## Escherichia coli pssA CDP-diacylglycerol--serine O-phosphatidyltransferase PssA

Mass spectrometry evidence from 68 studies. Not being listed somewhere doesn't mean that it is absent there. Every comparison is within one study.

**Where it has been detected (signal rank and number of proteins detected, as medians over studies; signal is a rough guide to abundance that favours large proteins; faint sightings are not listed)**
cultured cells (Escherichia coli with Escherichia virus T7): no. 480 of 2700 (1 study)
cultured cells (Escherichia coli with Piromyces finnis): no. 440 of 1600 (1 study)
cultured cells: no. 660 of 1800 (53 studies, middle half 530 to 840)
biofilm: no. 780 of 2100 (2 studies, 660 to 890)
adhered cells: no. 580 of 1000 (1 study)
cultured cells (Escherichia coli with Escherichia phage hildybeyeler): no. 1100 of 2400 (1 study)
cultured cells (Escherichia coli with Eggerthella lenta): no. 880 of 1300 (1 study)
SNU-C5 cells (Homo sapiens with Escherichia coli): no. 6300 of 9100 (1 study)

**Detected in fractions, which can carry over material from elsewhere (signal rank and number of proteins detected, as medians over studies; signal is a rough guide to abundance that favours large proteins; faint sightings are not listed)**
cultured cells, 50S ribosomal subunits: no. 49 of 560 (1 study)
cultured cells, membrane vesicles, gradient fraction 2: no. 120 of 760 (1 study)
cultured cells, membrane vesicles, gradient fraction 4: no. 230 of 2000 (1 study)
cultured cells, membrane vesicles, gradient fraction 3: no. 230 of 1600 (1 study)
cultured cells, membrane vesicles, gradient fraction 5: no. 260 of 2000 (1 study)
cultured cells, OOPS interphase: no. 210 of 1100 (1 study)
cultured cells, membrane vesicles, gradient fraction 6: no. 300 of 2000 (1 study)
cultured cells, membrane vesicles, gradient fraction 11: no. 320 of 1900 (1 study)
cultured cells, membranes: no. 340 of 2000 (1 study)
cultured cells, membrane vesicles, gradient fraction 7: no. 400 of 2000 (1 study)
cultured cells, 40S particles: no. 290 of 1000 (1 study)
cultured cells, soluble high molecular weight fraction: no. 390 of 1800 (1 study)
cultured cells, membrane vesicles: no. 360 of 1500 (1 study)
cultured cells, insoluble fraction: no. 310 of 1100 (1 study)
cultured cells, membrane vesicles, gradient fraction 8: no. 460 of 2000 (1 study)

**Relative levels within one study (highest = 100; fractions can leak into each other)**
fractions of cultured cells: membrane vesicles, gradient fraction 2 100, membrane vesicles, gradient fraction 4 98, membrane vesicles, gradient fraction 3 87, membrane vesicles, gradient fraction 5 81, down to membrane vesicles, gradient fraction 8 42

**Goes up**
Escherichia coli W3110 Δrha cells carrying a rhamnose-inducible expression vector, grown in LB | periplasmic hGH production (Hbp signal peptide) vs empty vector | 2.1x (n=3)
OOPS interphase (protein-RNA adducts) from UV-cross-linked Escherichia coli K-12 DH5α cells grown in M9LB medium | early stationary phase vs exponential phase | 1.7x (n=3)
Escherichia coli ATCC 25922 grown to early stationary phase in Mueller-Hinton broth | nitroxoline-resistant mutant M7 vs wild type | 1.5x (n=4)

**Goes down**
Escherichia coli K-12 cells growing in LB | 90 min outgrowth vs stationary phase (0 min) | 1.8x (n=2)
Escherichia coli K-12 MG1655 cells grown in Gutnick minimal medium and nitrogen-starved for 24 h | hfq deletion vs wild type | 1.4x (n=3)
Escherichia coli cells grown in M9 minimal medium | strain LY177 vs strain BW25113, both in glucose | 2.4x (n=3)
engineered E. coli strain MX203 cultures | 0.5 mM IPTG vs no IPTG, phaB plasmid | 1.5x (n=3)

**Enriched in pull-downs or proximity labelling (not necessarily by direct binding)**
photoaffinity probe streptavidin pull-downs from Escherichia coli K-12 lysate | phosphohistidine analog probe pull-down vs methyl control probe pull-down | 3.1x (n=3)
soluble lysate of Escherichia coli on Ni-NTA columns | Resc4 pull-down vs column without bait | quantified only in Resc4 bait (n=2)